# TGGT1_311400 – WD domain, G-beta repeat-containing protein, Toxoplasma gondii [S7UT11]

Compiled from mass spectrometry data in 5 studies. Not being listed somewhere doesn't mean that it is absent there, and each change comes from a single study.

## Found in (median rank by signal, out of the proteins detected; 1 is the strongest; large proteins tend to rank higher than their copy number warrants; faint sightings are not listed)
• tachyzoites	no. 300 of 4400 (3 studies, 190 to 320)
• cultured cells	no. 270 of 2600 (1 study)

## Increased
• Toxoplasma gondii infection vs uninfected — cultured human cells — quantified only in infected (n=6)